== Epididymis secretory sperm binding protein (A0A384MDQ7), Homo sapiens ==

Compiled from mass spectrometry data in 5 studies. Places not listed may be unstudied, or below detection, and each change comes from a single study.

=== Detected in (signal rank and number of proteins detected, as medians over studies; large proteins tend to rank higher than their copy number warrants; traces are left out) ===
- skeletal muscle interstitial fluid	no. 78 of 380 (1 study)
- salivary gland stone	no. 140 of 260 (1 study)
- interventricular septum	no. 2100 of 5400 (1 study)

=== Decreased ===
- triple-negative breast tumor vs matched adjacent non-tumor tissue, in surgically resected breast tissue from patients with triple-negative breast cancer: 2.8× (n=9)
- psoriatic lesional skin vs healthy skin, in skin biopsies of human volunteers and psoriasis patients: 2.1× (n=5)